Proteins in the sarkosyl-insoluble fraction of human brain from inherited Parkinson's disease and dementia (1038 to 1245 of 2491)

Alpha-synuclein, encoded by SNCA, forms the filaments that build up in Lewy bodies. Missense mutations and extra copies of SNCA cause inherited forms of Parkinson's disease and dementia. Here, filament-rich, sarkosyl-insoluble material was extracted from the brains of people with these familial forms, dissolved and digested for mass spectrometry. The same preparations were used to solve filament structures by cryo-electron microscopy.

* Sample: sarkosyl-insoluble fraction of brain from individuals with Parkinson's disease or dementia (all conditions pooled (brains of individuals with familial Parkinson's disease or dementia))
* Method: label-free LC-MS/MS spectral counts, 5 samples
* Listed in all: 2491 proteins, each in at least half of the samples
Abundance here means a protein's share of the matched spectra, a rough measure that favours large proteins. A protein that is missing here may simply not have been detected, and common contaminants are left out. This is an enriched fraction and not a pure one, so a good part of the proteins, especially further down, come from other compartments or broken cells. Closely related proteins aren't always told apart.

Twinfilin-2 (TWF2): 0.021%, found in 4 of 5; Dedicator of cytokinesis protein 9 (DOCK9): 0.021%; Signal transducer and activator of transcription 3 (STAT3): 0.021%; Rabankyrin-5 (ANKFY1): 0.021%; Beta-arrestin-1 (ARRB1): 0.021%; Cysteine-rich protein 2 (CRIP2): 0.021%; Actin-related protein 2/3 complex subunit 2 (ARPC2): 0.021%; Large ribosomal subunit protein uL4 (RPL4): 0.021%; MARCKS-related protein (MARCKSL1): 0.021%; 1,4-alpha-glucan-branching enzyme (GBE1): 0.021%; SUMO-activating enzyme subunit 2 (UBA2): 0.021%; Small nuclear ribonucleoprotein Sm D2 (SNRPD2): 0.021%; Catenin beta-1 (CTNNB1): 0.021%; Muscleblind-like protein 2 (MBNL2): 0.021%; Mannose-6-phosphate isomerase (MPI): 0.021%, found in 4 of 5; Vesicle-associated membrane protein 2 (VAMP2): 0.021%; STE20/SPS1-related proline-alanine-rich protein kinase (STK39): 0.021%; Liprin-alpha-4 (PPFIA4): 0.021%, found in 4 of 5; Neurabin-2 (PPP1R9B): 0.021%, found in 4 of 5; Thioredoxin-like protein 1 (TXNL1): 0.021%; Protein FAM98B (FAM98B): 0.021%; Complexin-1 (CPLX1): 0.021%, found in 4 of 5; DCC-interacting protein 13-alpha (APPL1): 0.021%.
ATPase GET3 (GET3): 0.021%; Glycerol-3-phosphate dehydrogenase, mitochondrial (GPD2): 0.021%; V-type proton ATPase subunit C 1 (ATP6V1C1): 0.021%, found in 4 of 5; Probable cytosolic iron-sulfur protein assembly protein CIAO1 (CIAO1): 0.021%; Inactive phospholipase C-like protein 2 (PLCL2): 0.021%; Solute carrier family 25 member 3 (SLC25A3): 0.021%; Endonuclease domain-containing 1 protein (ENDOD1): 0.021%; Glutamyl-tRNA(Gln) amidotransferase subunit B, mitochondrial (GATB): 0.021%; Phosphatidylinositol 3,4,5-trisphosphate 3-phosphatase and dual-specificity protein phosphatase PTEN (PTEN): 0.021%; Sodium/calcium exchanger 1 (SLC8A1): 0.021%; Asparagine synthetase [glutamine-hydrolyzing] (ASNS): 0.021%; Protein S100-B (S100B): 0.02%, found in 3 of 5; DNA damage-binding protein 1 (DDB1): 0.02%, found in 4 of 5; NADH dehydrogenase [ubiquinone] flavoprotein 1, mitochondrial (NDUFV1): 0.02%; Utrophin (UTRN): 0.02%; Superkiller complex protein 3 (SKIC3): 0.02%; RNA-binding protein 26 (RBM26): 0.02%, found in 4 of 5; Tyrosine-protein phosphatase non-receptor type 23 (PTPN23): 0.02%; Acylamino-acid-releasing enzyme (APEH): 0.02%; Small glutamine-rich tetratricopeptide repeat-containing protein beta (SGTB): 0.02%, found in 4 of 5; Leukotriene A-4 hydrolase (LTA4H): 0.02%; Vacuolar protein sorting-associated protein 18 homolog (VPS18): 0.02%; Ras-related protein Rab-24 (RAB24): 0.02%.
NADH dehydrogenase [ubiquinone] iron-sulfur protein 3, mitochondrial (NDUFS3): 0.02%; Heat shock protein beta-1 (HSPB1): 0.02%; 26S proteasome regulatory subunit 6A (PSMC3): 0.02%, found in 4 of 5; CD59 glycoprotein (CD59): 0.02%; Dehydrogenase/reductase SDR family member 6 (BDH2): 0.02%; Guanine nucleotide-binding protein subunit alpha-13 (GNA13): 0.02%; Large ribosomal subunit protein uL1m (MRPL1): 0.02%; E3 ubiquitin-protein ligase LRSAM1 (LRSAM1): 0.02%, found in 4 of 5; Switch-associated protein 70 (SWAP70): 0.02%; Aldo-keto reductase family 1 member C3 (AKR1C3): 0.02%; Dynactin subunit 4 (DCTN4): 0.02%; ADP-ribosylation factor-like protein 3 (ARL3): 0.02%; Diacylglycerol kinase zeta (DGKZ): 0.02%; Actin-related protein 2/3 complex subunit 1A (ARPC1A): 0.02%; B-cell receptor-associated protein 31 (BCAP31): 0.02%, found in 4 of 5; Clathrin light chain A (CLTA): 0.02%; Immunoglobulin superfamily member 8 (IGSF8): 0.02%; Dynein light chain roadblock-type 1 (DYNLRB1): 0.02%; CUGBP Elav-like family member 1 (CELF1): 0.02%; Guanine nucleotide-binding protein subunit beta-5 (GNB5): 0.02%; Hsp90 co-chaperone Cdc37 (CDC37): 0.02%; PEX5-related protein (PEX5L): 0.02%; WD repeat-containing protein 82 (WDR82): 0.02%.
SH2/SH3 adapter protein NCK1 (NCK1): 0.02%; Ganglioside-induced differentiation-associated protein 1 (GDAP1): 0.02%; Membrane-bound acylglycerophosphatidylinositol O-acyltransferase MBOAT7 (MBOAT7): 0.02%; Thyroid hormone receptor-associated protein 3 (THRAP3): 0.019%; Myosin-11 (MYH11): 0.019%, found in 3 of 5; Isoaspartyl peptidase/L-asparaginase (ASRGL1): 0.019%; Caldesmon (CALD1): 0.019%, found in 4 of 5; F-actin-capping protein subunit alpha-2 (CAPZA2): 0.019%; 3'(2'),5'-bisphosphate nucleotidase 1 (BPNT1): 0.019%; Ermin (ERMN): 0.019%, found in 4 of 5; Kinesin-like protein KIF3B (KIF3B): 0.019%, found in 4 of 5; Prohibitin 1 (PHB1): 0.019%; Acyl-coenzyme A thioesterase 13 (ACOT13): 0.019%, found in 4 of 5; Ephexin-1 (NGEF): 0.019%; Peptidyl-prolyl cis-trans isomerase FKBP8 (FKBP8): 0.019%; Dynamin-2 (DNM2): 0.019%; Bifunctional glutamate/proline--tRNA ligase (EPRS1): 0.019%; Dedicator of cytokinesis protein 5 (DOCK5): 0.019%, found in 4 of 5; Centromere protein V (CENPV): 0.019%; Myosin-14 (MYH14): 0.019%; WD repeat and FYVE domain-containing protein 3 (WDFY3): 0.019%; Guanylate kinase (GUK1): 0.019%, found in 4 of 5; Phosphatidylinositol-binding clathrin assembly protein (PICALM): 0.019%, found in 4 of 5.
HBS1-like protein (HBS1L): 0.019%; NADP-dependent malic enzyme (ME1): 0.019%; RNA-binding protein FUS (FUS): 0.019%; Spartin (SPART): 0.019%; ATP synthase peripheral stalk subunit F6, mitochondrial (ATP5PF): 0.019%, found in 4 of 5; Growth factor receptor-bound protein 2 (GRB2): 0.019%; Signal-induced proliferation-associated 1-like protein 1 (SIPA1L1): 0.019%, found in 4 of 5; Disks large homolog 1 (DLG1): 0.019%; Glyoxylate reductase/hydroxypyruvate reductase (GRHPR): 0.019%; Sequestosome-1 (SQSTM1): 0.019%; Myosin light polypeptide 6 (MYL6): 0.019%; Adapter SH3BGRL (SH3BGRL): 0.019%; Calcium-binding and coiled-coil domain-containing protein 1 (CALCOCO1): 0.019%; S-adenosylmethionine synthase isoform type-2 (MAT2A): 0.019%; Phenylalanine--tRNA ligase, mitochondrial (FARS2): 0.018%; Alpha-1-acid glycoprotein 1 (ORM1): 0.018%; CD81 antigen (CD81): 0.018%; Peripheral plasma membrane protein CASK (CASK): 0.018%; Palmitoyl-protein thioesterase ABHD10, mitochondrial (ABHD10): 0.018%; 17S U2 SnRNP complex component HTATSF1 (HTATSF1): 0.018%, found in 4 of 5; Na(+)/H(+) exchange regulatory cofactor NHE-RF1 (NHERF1): 0.018%; Gamma-glutamylcyclotransferase (GGCT): 0.018%, found in 4 of 5; E3 ubiquitin-protein ligase HECW1 (HECW1): 0.018%.
Tyrosine-protein phosphatase non-receptor type 9 (PTPN9): 0.018%; SH3 domain-binding glutamic acid-rich-like protein 3 (SH3BGRL3): 0.018%; CD166 antigen (ALCAM): 0.018%; Late secretory pathway protein AVL9 homolog (AVL9): 0.018%; Importin subunit alpha-4 (KPNA3): 0.018%; Tyrosine-protein kinase Yes (YES1): 0.018%; Receptor-type tyrosine-protein phosphatase N2 (PTPRN2): 0.018%, found in 4 of 5; Nuclear transport factor 2 (NUTF2): 0.018%; Stomatin-like protein 2, mitochondrial (STOML2): 0.018%; Phospholipase A-2-activating protein (PLAA): 0.018%; Inositol polyphosphate 1-phosphatase (INPP1): 0.018%; CAP-Gly domain-containing linker protein 1 (CLIP1): 0.018%, found in 4 of 5; BTB/POZ domain-containing protein 8 (BTBD8): 0.018%; Dedicator of cytokinesis protein 3 (DOCK3): 0.018%; Stomatin (STOM): 0.018%; Contactin-2 (CNTN2): 0.018%, found in 4 of 5; Dedicator of cytokinesis protein 4 (DOCK4): 0.018%, found in 4 of 5; Serpin B6 (SERPINB6): 0.018%; Synaptic vesicle glycoprotein 2A (SV2A): 0.018%; Serine/threonine-protein kinase DCLK2 (DCLK2): 0.018%, found in 4 of 5; NADH dehydrogenase [ubiquinone] 1 alpha subcomplex assembly factor 4 (NDUFAF4): 0.018%, found in 4 of 5; CTP synthase 1 (CTPS1): 0.018%, found in 3 of 5; Saccharopine dehydrogenase-like oxidoreductase (SCCPDH): 0.018%.
WD repeat and FYVE domain-containing protein 1 (WDFY1): 0.018%, found in 4 of 5; Serine/threonine-protein kinase MRCK alpha (CDC42BPA): 0.018%, found in 4 of 5; Phosphoenolpyruvate carboxykinase [GTP], mitochondrial (PCK2): 0.018%; Serine/threonine-protein kinase PAK 5 (PAK5): 0.018%; TIP41-like protein (TIPRL): 0.018%; Far upstream element-binding protein 1 (FUBP1): 0.018%; Gamma-aminobutyric acid receptor subunit alpha-3 (GABRA3): 0.018%; Ras-related protein Rab-5A (RAB5A): 0.018%; NSFL1 cofactor p47 (NSFL1C): 0.018%; AH receptor-interacting protein (AIP): 0.018%; Delta-aminolevulinic acid dehydratase (ALAD): 0.018%; LETM1 domain-containing protein 1 (LETMD1): 0.018%, found in 4 of 5; Coatomer subunit alpha (COPA): 0.018%; 26S proteasome non-ATPase regulatory subunit 6 (PSMD6): 0.018%, found in 4 of 5; NADH dehydrogenase [ubiquinone] flavoprotein 2, mitochondrial (NDUFV2): 0.018%; KIF-binding protein (KIFBP): 0.018%; Methylmalonic aciduria type A protein, mitochondrial (MMAA): 0.018%, found in 4 of 5; Glutamate--cysteine ligase catalytic subunit (GCLC): 0.017%, found in 4 of 5; Rab GTPase-activating protein 1 (RABGAP1): 0.017%, found in 4 of 5; Prostaglandin-H2 D-isomerase (PTGDS): 0.017%; Neurabin-1 (PPP1R9A): 0.017%, found in 4 of 5; Pyrroline-5-carboxylate reductase 2 (PYCR2): 0.017%, found in 4 of 5; Poly(A) RNA polymerase, mitochondrial (MTPAP): 0.017%, found in 4 of 5.
Small ribosomal subunit protein eS6 (RPS6): 0.017%; Cytoplasmic polyadenylation element-binding protein 4 (CPEB4): 0.017%, found in 4 of 5; Cell cycle and apoptosis regulator protein 2 (CCAR2): 0.017%; Phenylalanine--tRNA ligase alpha subunit (FARSA): 0.017%; Ran-specific GTPase-activating protein (RANBP1): 0.017%; Nucleophosmin (NPM1): 0.017%; Coatomer subunit beta (COPB1): 0.017%; Mitochondrial 2-oxoglutarate/malate carrier protein (SLC25A11): 0.017%; Cysteine--tRNA ligase, cytoplasmic (CARS1): 0.017%, found in 4 of 5; Golgi-associated plant pathogenesis-related protein 1 (GLIPR2): 0.017%, found in 4 of 5; Small ribosomal subunit protein uS8 (RPS15A): 0.017%, found in 4 of 5; Phosphatase and actin regulator 1 (PHACTR1): 0.017%; WD repeat-containing protein 44 (WDR44): 0.017%, found in 3 of 5; Glycerol kinase (GK): 0.017%, found in 3 of 5; Nucleosome assembly protein 1-like 4 (NAP1L4): 0.017%; Zinc finger RNA-binding protein (ZFR): 0.017%; E3 ubiquitin-protein ligase makorin-2 (MKRN2): 0.017%; Small nuclear ribonucleoprotein Sm D3 (SNRPD3): 0.017%; Neurochondrin (NCDN): 0.017%, found in 4 of 5; Electrogenic aspartate/glutamate antiporter SLC25A12, mitochondrial (SLC25A12): 0.017%, found in 4 of 5; Small ribosomal subunit protein mS22 (MRPS22): 0.017%; Sortilin (SORT1): 0.017%, found in 4 of 5; Kinase suppressor of Ras 2 (KSR2): 0.017%.
GMP reductase 2 (GMPR2): 0.017%, found in 4 of 5; Protein lifeguard 2 (FAIM2): 0.017%; Ras-related protein Rab-1B (RAB1B): 0.017%; Pyridoxine-5'-phosphate oxidase (PNPO): 0.017%; Ras-related protein R-Ras2 (RRAS2): 0.017%, found in 4 of 5; 26S proteasome non-ATPase regulatory subunit 3 (PSMD3): 0.017%; Ras-related protein Rab-12 (RAB12): 0.017%; RUN and FYVE domain-containing protein 1 (RUFY1): 0.017%, found in 4 of 5; KH domain-containing RNA-binding protein QKI (QKI): 0.017%; DnaJ homolog subfamily A member 2 (DNAJA2): 0.017%, found in 4 of 5; GTP-binding protein 10 (GTPBP10): 0.017%, found in 4 of 5; Actin-binding LIM protein 1 (ABLIM1): 0.017%; Copine-3 (CPNE3): 0.017%; Small ribosomal subunit protein uS17 (RPS11): 0.017%; LIM and calponin homology domains-containing protein 1 (LIMCH1): 0.017%, found in 3 of 5; Nucleolysin TIAR (TIAL1): 0.017%; Peptidyl-prolyl cis-trans isomerase FKBP5 (FKBP5): 0.017%, found in 4 of 5; ATP synthase subunit s, mitochondrial (DMAC2L): 0.017%, found in 4 of 5; Protein lin-7 homolog A (LIN7A): 0.017%, found in 4 of 5; Serine/arginine-rich splicing factor 3 (SRSF3): 0.017%, found in 4 of 5; Eukaryotic translation initiation factor 2 subunit 3 (EIF2S3): 0.017%; Enolase-phosphatase E1 (ENOPH1): 0.017%; Rho GTPase-activating protein 5 (ARHGAP5): 0.017%.
U5 small nuclear ribonucleoprotein 200 kDa helicase (SNRNP200): 0.017%, found in 4 of 5.